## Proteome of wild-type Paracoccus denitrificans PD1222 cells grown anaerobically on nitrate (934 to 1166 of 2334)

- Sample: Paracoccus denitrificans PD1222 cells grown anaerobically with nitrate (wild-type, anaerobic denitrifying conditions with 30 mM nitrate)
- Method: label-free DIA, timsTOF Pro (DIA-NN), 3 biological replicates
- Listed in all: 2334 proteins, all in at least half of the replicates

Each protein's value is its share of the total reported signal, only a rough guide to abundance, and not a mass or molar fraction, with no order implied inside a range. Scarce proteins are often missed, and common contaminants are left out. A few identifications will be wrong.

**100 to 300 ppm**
{"Gene name": "acsA", "Protein name": "Acetyl-coenzyme A synthetase"}
{"Gene name": "coaE", "Protein name": "Dephospho-CoA kinase"}
{"Gene name": "ddl", "Protein name": "D-alanine--D-alanine ligase"}
{"Gene name": "ftsA", "Protein name": "Cell division protein FtsA"}
{"Gene name": "lepA", "Protein name": "Elongation factor 4"}
{"Gene name": "mltG", "Protein name": "Endolytic murein transglycosylase"}
{"Gene name": "msrA", "Protein name": "Peptide methionine sulfoxide reductase MsrA"}
{"Gene name": "murA", "Protein name": "UDP-N-acetylglucosamine 1-carboxyvinyltransferase"}
{"Gene name": "nadE", "Protein name": "Glutamine-dependent NAD(+) synthetase"}
{"Gene name": "Pden_0191", "Protein name": "Glyoxalase/bleomycin resistance protein/dioxygenase"}
{"Gene name": "Pden_0486", "Protein name": "Uncharacterized protein"}
{"Gene name": "Pden_0508", "Protein name": "Chaperone modulatory protein CbpM"}
{"Gene name": "Pden_0512", "Protein name": "Sarcosine oxidase, beta subunit family"}
{"Gene name": "Pden_0725", "Protein name": "TonB family protein"}
{"Gene name": "Pden_0918", "Protein name": "Alpha/beta hydrolase fold protein"}
{"Gene name": "Pden_1305", "Protein name": "Antibiotic biosynthesis monooxygenase"}
{"Gene name": "Pden_1315", "Protein name": "Glycosyl transferase, family 2"}
{"Gene name": "Pden_1384", "Protein name": "Vitamin B12-dependent ribonucleotide reductase"}
{"Gene name": "Pden_1400", "Protein name": "GTP pyrophosphokinase rsh"}
{"Gene name": "Pden_1403", "Protein name": "NYN domain-containing protein"}
{"Gene name": "Pden_1743", "Protein name": "DEAD/DEAH box helicase domain protein"}
{"Gene name": "Pden_1866", "Protein name": "Condensin subunit ScpB"}
{"Gene name": "Pden_1982", "Protein name": "Uncharacterized protein"}
{"Gene name": "Pden_1990", "Protein name": "Lipoprotein"}
{"Gene name": "Pden_2128", "Protein name": "SnoaL-like domain-containing protein"}
{"Gene name": "Pden_2146", "Protein name": "Hydrolase, TatD family"}
{"Gene name": "Pden_2383", "Protein name": "Isochorismatase"}
{"Gene name": "Pden_2481", "Protein name": "von Willebrand factor, type A"}
{"Gene name": "Pden_2573", "Protein name": "Hsp33 protein"}
{"Gene name": "Pden_2593", "Protein name": "YlxR domain-containing protein"}
{"Gene name": "Pden_2673", "Protein name": "DNA translocase FtsK"}
{"Gene name": "Pden_2685", "Protein name": "Short chain enoyl-CoA hydratase / Enoyl-CoA hydratase"}
{"Gene name": "Pden_2742", "Protein name": "Elongation factor P"}
{"Gene name": "Pden_2797", "Protein name": "t(6)A37 threonylcarbamoyladenosine biosynthesis protein TsaE"}
{"Gene name": "Pden_2840", "Protein name": "Acyl-CoA dehydrogenase"}
{"Gene name": "Pden_2849", "Protein name": "PTS system fructose subfamily IIA component"}
{"Gene name": "Pden_2870", "Protein name": "Acetyl-CoA acetyltransferase"}
{"Gene name": "Pden_2871", "Protein name": "3-hydroxyacyl-CoA dehydrogenase"}
{"Gene name": "Pden_3025", "Protein name": "Hemerythrin domain-containing protein"}
{"Gene name": "Pden_3487", "Protein name": "Transcriptional regulator, MarR family"}
{"Gene name": "Pden_3652", "Protein name": "ABC transporter related protein"}
{"Gene name": "Pden_3681", "Protein name": "Methylmalonyl-CoA mutase"}
{"Gene name": "Pden_3898", "Protein name": "Aldehyde dehydrogenase (NAD(+))"}
{"Gene name": "Pden_4061", "Protein name": "Squalene/phytoene synthase"}
{"Gene name": "Pden_4169", "Protein name": "Putative sulfonate/nitrate transport system substrate-binding protein"}
{"Gene name": "Pden_4209", "Protein name": "Phosphate butyryltransferase"}
{"Gene name": "Pden_4212", "Protein name": "DUF485 domain-containing protein"}
{"Gene name": "Pden_4454", "Protein name": "Putative nitrate transport protein"}
{"Gene name": "Pden_4630", "Protein name": "Transcriptional regulator, TetR family"}
{"Gene name": "Pden_4667", "Protein name": "Amino acid ABC transporter substrate-binding protein, PAAT family"}
{"Gene name": "Pden_4817", "Protein name": "TRAP dicarboxylate transporter, DctP subunit"}
{"Gene name": "Pden_5025", "Protein name": "Glycerol-3-phosphate cytidylyltransferase"}
{"Gene name": "Pden_5067", "Protein name": "Transcriptional regulator, GntR family"}
{"Gene name": "pdxA", "Protein name": "4-hydroxythreonine-4-phosphate dehydrogenase"}
{"Gene name": "prmA", "Protein name": "Ribosomal protein L11 methyltransferase"}
{"Gene name": "purN", "Protein name": "Phosphoribosylglycinamide formyltransferase"}
{"Gene name": "rbsA", "Protein name": "Ribose import ATP-binding protein RbsA"}
{"Gene name": "uvrB", "Protein name": "UvrABC system protein B"}

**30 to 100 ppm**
{"Gene": "apt", "Name": "Adenine phosphoribosyltransferase"}
{"Gene": "aztD", "Name": "Zinc chaperone AztD"}
{"Gene": "coaX", "Name": "Type III pantothenate kinase"}
{"Gene": "dapB", "Name": "4-hydroxy-tetrahydrodipicolinate reductase"}
{"Gene": "dapF", "Name": "Diaminopimelate epimerase"}
{"Gene": "gpt", "Name": "Xanthine-guanine phosphoribosyltransferase"}
{"Gene": "hisB", "Name": "Imidazoleglycerol-phosphate dehydratase"}
{"Gene": "hisF", "Name": "Imidazole glycerol phosphate synthase subunit HisF"}
{"Gene": "hpa/tpa", "Name": "Hypotaurine/taurine--pyruvate aminotransferase"}
{"Gene": "hrcA", "Name": "Heat-inducible transcription repressor HrcA"}
{"Gene": "iolG", "Name": "Inositol 2-dehydrogenase"}
{"Gene": "ispH", "Name": "4-hydroxy-3-methylbut-2-enyl diphosphate reductase"}
{"Gene": "lexA", "Name": "LexA repressor"}
{"Gene": "lipA", "Name": "Lipoyl synthase"}
{"Gene": "lysA", "Name": "Diaminopimelate decarboxylase"}
{"Gene": "minC", "Name": "Probable septum site-determining protein MinC"}
{"Gene": "moaC", "Name": "Cyclic pyranopterin monophosphate synthase"}
{"Gene": "murC", "Name": "UDP-N-acetylmuramate--L-alanine ligase"}
{"Gene": "murI", "Name": "Glutamate racemase"}
{"Gene": "nadA", "Name": "Quinolinate synthase A"}
{"Gene": "parC", "Name": "DNA topoisomerase 4 subunit A"}
{"Gene": "pcm", "Name": "Protein-L-isoaspartate O-methyltransferase"}
{"Gene": "Pden_0020", "Name": "Pyrrolo-quinoline quinone"}
{"Gene": "Pden_0061", "Name": "Uncharacterized protein"}
{"Gene": "Pden_0321", "Name": "Putative hydro-lyase Pden_0321"}
{"Gene": "Pden_0347", "Name": "Uncharacterized protein"}
{"Gene": "Pden_0368", "Name": "Uncharacterized protein"}
{"Gene": "Pden_0437", "Name": "DsbC domain-containing protein"}
{"Gene": "Pden_0444", "Name": "Uncharacterized protein"}
{"Gene": "Pden_0507", "Name": "Chaperone DnaJ domain protein"}
{"Gene": "Pden_0509", "Name": "DUF1289 domain-containing protein"}
{"Gene": "Pden_0515", "Name": "Sarcosine oxidase, alpha subunit family"}
{"Gene": "Pden_0517", "Name": "Uncharacterized protein"}
{"Gene": "Pden_0519", "Name": "Copper chaperone PCu(A)C"}
{"Gene": "Pden_0549", "Name": "GCN5-related N-acetyltransferase"}
{"Gene": "Pden_0566", "Name": "Beta-methylmalyl-CoA dehydratase"}
{"Gene": "Pden_0584", "Name": "Cell division protein FtsL"}
{"Gene": "Pden_0617", "Name": "HAD-superfamily hydrolase, subfamily IA, variant 3"}
{"Gene": "Pden_0620", "Name": "Peptidase S58, DmpA"}
{"Gene": "Pden_0697", "Name": "Multisubunit potassium/proton antiporter, PhaB subunit / multisubunit potassium/proton antiporter, PhaA subunit"}
{"Gene": "Pden_0707", "Name": "Inositol-1-monophosphatase"}
{"Gene": "Pden_0720", "Name": "NADH:flavin oxidoreductase/NADH oxidase"}
{"Gene": "Pden_0727", "Name": "Biopolymer transport protein ExbB"}
{"Gene": "Pden_0799", "Name": "Citrate (Pro-3S)-lyase"}
{"Gene": "Pden_0825", "Name": "Transglutaminase, N-terminal domain protein"}
{"Gene": "Pden_0826", "Name": "20S proteasome, A and B subunits"}
{"Gene": "Pden_0845", "Name": "ATPases involved in chromosome partitioning-like protein"}
{"Gene": "Pden_0881", "Name": "Putative phosphohistidine phosphatase, SixA"}
{"Gene": "Pden_0882", "Name": "Phosphofructokinase"}
{"Gene": "Pden_0910", "Name": "DUF815 domain-containing protein"}
{"Gene": "Pden_0958", "Name": "Poly(R)-hydroxyalkanoic acid synthase, class I"}
{"Gene": "Pden_1043", "Name": "Cupin 2, conserved barrel domain protein"}
{"Gene": "Pden_1132", "Name": "PRC-barrel containing protein"}
{"Gene": "Pden_1172", "Name": "TOBE domain protein"}
{"Gene": "Pden_1228", "Name": "Putative transcriptional regulator, XRE family"}
{"Gene": "Pden_1247", "Name": "Glutathionylspermidine synthase"}
{"Gene": "Pden_1354", "Name": "DUF1852 domain-containing protein"}
{"Gene": "Pden_1390", "Name": "Bax inhibitor-1/YccA family protein"}
{"Gene": "Pden_1404", "Name": "OmpA/MotB domain protein"}
{"Gene": "Pden_1689", "Name": "Flavohemoglobin"}
{"Gene": "Pden_1735", "Name": "Deferrochelatase/peroxidase"}
{"Gene": "Pden_1752", "Name": "Coproporphyrinogen oxidase"}
{"Gene": "Pden_1771", "Name": "Histidine kinase"}
{"Gene": "Pden_1786", "Name": "Response regulator receiver protein"}
{"Gene": "Pden_1809", "Name": "Prephenate dehydratase"}
{"Gene": "Pden_1816", "Name": "DD-transpeptidase"}
{"Gene": "Pden_1843", "Name": "FixH family protein"}
{"Gene": "Pden_1850", "Name": "Putative transcriptional regulator, Crp/Fnr family"}
{"Gene": "Pden_1868", "Name": "Beta-N-acetylhexosaminidase"}
{"Gene": "Pden_1869", "Name": "Sporulation domain protein"}
{"Gene": "Pden_1931", "Name": "Translation initiation factor 2"}
{"Gene": "Pden_1935", "Name": "Methionine synthase"}
{"Gene": "Pden_1981", "Name": "GCN5-related N-acetyltransferase"}
{"Gene": "Pden_2119", "Name": "Glucose-1-phosphate thymidylyltransferase"}
{"Gene": "Pden_2126", "Name": "Capsule polysaccharide export protein-like protein"}
{"Gene": "Pden_2150", "Name": "Binding-protein-dependent transport systems inner membrane component"}
{"Gene": "Pden_2193", "Name": "Peptidase M24"}
{"Gene": "Pden_2196", "Name": "D-isomer specific 2-hydroxyacid dehydrogenase, NAD-binding protein"}
{"Gene": "Pden_2204", "Name": "Uncharacterized protein"}
{"Gene": "Pden_2225", "Name": "Propionyl-CoA synthetase"}
{"Gene": "Pden_2235", "Name": "NADH-quinone oxidoreductase subunit J"}
{"Gene": "Pden_2321", "Name": "Orn/DAP/Arg decarboxylase 2"}
{"Gene": "Pden_2327", "Name": "DUF1428 domain-containing protein"}
{"Gene": "Pden_2332", "Name": "Cobalamin (Vitamin B12) biosynthesis CbiX protein"}
{"Gene": "Pden_2340", "Name": "MPT synthase subunit 2"}
{"Gene": "Pden_2360", "Name": "Coenzyme PQQ synthesis D"}
{"Gene": "Pden_2410", "Name": "Mur ligase"}
{"Gene": "Pden_2413", "Name": "ABC transporter related protein"}
{"Gene": "Pden_2478", "Name": "Putative transcriptional regulator, Crp/Fnr family"}
{"Gene": "Pden_2494", "Name": "Radical SAM domain protein"}
{"Gene": "Pden_2512", "Name": "YbaK/prolyl-tRNA synthetase associated region"}
{"Gene": "Pden_2570", "Name": "DUF1178 family protein"}
{"Gene": "Pden_2654", "Name": "Efflux transporter, RND family, MFP subunit"}
{"Gene": "Pden_2677", "Name": "Transcriptional regulator, MarR family"}
{"Gene": "Pden_2721", "Name": "Efflux transporter, RND family, MFP subunit"}
{"Gene": "Pden_2735", "Name": "Glycerophosphoryl diester phosphodiesterase"}
{"Gene": "Pden_2737", "Name": "YbjN domain-containing protein"}
{"Gene": "Pden_2823", "Name": "2-nitropropane dioxygenase, NPD"}
{"Gene": "Pden_2868", "Name": "Acyl-CoA dehydrogenase domain protein"}
{"Gene": "Pden_2949", "Name": "Uncharacterized protein"}
{"Gene": "Pden_2957", "Name": "Oxidoreductase domain protein"}
{"Gene": "Pden_2983", "Name": "Pseudoazurin"}
{"Gene": "Pden_2997", "Name": "ATPase associated with various cellular activities, AAA_3"}
{"Gene": "Pden_3016", "Name": "Phosphopantetheine-binding protein"}
{"Gene": "Pden_3082", "Name": "Outer membrane autotransporter barrel domain"}
{"Gene": "Pden_3086", "Name": "Uncharacterized protein"}
{"Gene": "Pden_3177", "Name": "Transcriptional regulator, AbrB family"}
{"Gene": "Pden_3209", "Name": "TRAP dicarboxylate transporter-DctP subunit"}
{"Gene": "Pden_3367", "Name": "T6SS Transcription factor RovC-like DNA binding domain-containing protein"}
{"Gene": "Pden_3391", "Name": "Uncharacterized protein"}
{"Gene": "Pden_3527", "Name": "TonB-dependent receptor"}
{"Gene": "Pden_3581", "Name": "Uncharacterized protein"}
{"Gene": "Pden_3634", "Name": "LprI domain-containing protein"}
{"Gene": "Pden_3639", "Name": "3-methylcrotonoyl-CoA carboxylase, alpha subunit"}
{"Gene": "Pden_3657", "Name": "DUF4440 domain-containing protein"}
{"Gene": "Pden_3662", "Name": "Riboflavin biosynthesis protein"}
{"Gene": "Pden_3677", "Name": "Transcriptional regulator, GntR family"}
{"Gene": "Pden_3702", "Name": "Glutamate--putrescine ligase"}
{"Gene": "Pden_3706", "Name": "Amino acid ABC transporter ATP-binding protein, PAAT family"}
{"Gene": "Pden_3839", "Name": "Restriction endonuclease"}
{"Gene": "Pden_3863", "Name": "Glyoxalase/bleomycin resistance protein/dioxygenase"}
{"Gene": "Pden_3873", "Name": "Crotonyl-CoA reductase"}
{"Gene": "Pden_3875", "Name": "Methylmalonyl-CoA mutase"}
{"Gene": "Pden_3887", "Name": "Chromosome partitioning protein"}
{"Gene": "Pden_3889", "Name": "Acriflavin resistance protein"}
{"Gene": "Pden_3945", "Name": "HhH-GPD family protein"}
{"Gene": "Pden_3970", "Name": "Cysteine desulfurase"}
{"Gene": "Pden_3972", "Name": "Transcriptional regulator, LysR family"}
{"Gene": "Pden_3984", "Name": "Aminotransferase"}
{"Gene": "Pden_4003", "Name": "3-hydroxyisobutyrate dehydrogenase"}
{"Gene": "Pden_4047", "Name": "NAD(P) transhydrogenase subunit beta"}
{"Gene": "Pden_4122", "Name": "TRAP dicarboxylate transporter, DctP subunit"}
{"Gene": "Pden_4133", "Name": "FHA domain containing protein"}
{"Gene": "Pden_4223", "Name": "Uncharacterized protein"}
{"Gene": "Pden_4227", "Name": "SCP2 domain-containing protein"}
{"Gene": "Pden_4231", "Name": "3-dehydroquinate dehydratase"}
{"Gene": "Pden_4404", "Name": "Uncharacterized protein UPF0065"}
{"Gene": "Pden_4458", "Name": "RNA binding S1 domain protein"}
{"Gene": "Pden_4481", "Name": "Enoyl-CoA hydratase/isomerase"}
{"Gene": "Pden_4482", "Name": "3-hydroxyisobutyrate dehydrogenase"}
{"Gene": "Pden_4506", "Name": "Ornithine-acyl[acyl carrier protein] N-acyltransferase"}
{"Gene": "Pden_4515", "Name": "3-demethylubiquinone-9 3-methyltransferase"}
{"Gene": "Pden_4706", "Name": "Beta-lactamase domain protein"}
{"Gene": "Pden_4740", "Name": "Two component transcriptional regulator, LuxR family"}
{"Gene": "Pden_4814", "Name": "Uncharacterized protein"}
{"Gene": "Pden_4868", "Name": "Transcriptional regulator, GntR family"}
{"Gene": "Pden_5036", "Name": "ParB-like partition protein"}
{"Gene": "Pden_5047", "Name": "Extracellular solute-binding protein, family 1"}
{"Gene": "Pden_5066", "Name": "TRAP dicarboxylate transporter, DctP subunit"}
{"Gene": "Pden_5081", "Name": "Amino acid ABC transporter substrate-binding protein, PAAT family"}
{"Gene": "Pden_5134", "Name": "Uncharacterized protein"}
{"Gene": "pgl", "Name": "6-phosphogluconolactonase"}
{"Gene": "plsX", "Name": "Phosphate acyltransferase"}
{"Gene": "polA", "Name": "DNA polymerase I"}
{"Gene": "prfC", "Name": "Peptide chain release factor 3"}
{"Gene": "pth", "Name": "Peptidyl-tRNA hydrolase"}
{"Gene": "purQ", "Name": "Phosphoribosylformylglycinamidine synthase subunit PurQ"}
{"Gene": "pyrC", "Name": "Dihydroorotase"}
{"Gene": "pyrH", "Name": "Uridylate kinase"}
{"Gene": "ribA", "Name": "GTP cyclohydrolase-2"}
{"Gene": "rimO", "Name": "Ribosomal protein uS12 methylthiotransferase RimO"}
{"Gene": "rnc", "Name": "Ribonuclease 3"}
{"Gene": "rppH", "Name": "RNA pyrophosphohydrolase"}
{"Gene": "rsmI", "Name": "Ribosomal RNA small subunit methyltransferase I"}
{"Gene": "tolQ", "Name": "Tol-Pal system protein TolQ"}
{"Gene": "trmD", "Name": "tRNA (guanine-N(1)-)-methyltransferase"}
{"Gene": "trmJ", "Name": "tRNA (cytidine/uridine-2'-O-)-methyltransferase TrmJ"}
{"Gene": "trpF", "Name": "N-(5'-phosphoribosyl)anthranilate isomerase"}
{"Gene": "truA", "Name": "tRNA pseudouridine synthase A"}
{"Gene": "tsaD", "Name": "tRNA N6-adenosine threonylcarbamoyltransferase"}
{"Gene": "ubiG", "Name": "Ubiquinone biosynthesis O-methyltransferase"}
{"Gene": "ureA", "Name": "Urease subunit gamma"}
{"Gene": "ureD", "Name": "Urease accessory protein UreD"}
{"Gene": "yidC", "Name": "Membrane protein insertase YidC"}
{"Gene": "zwf", "Name": "Glucose-6-phosphate 1-dehydrogenase"}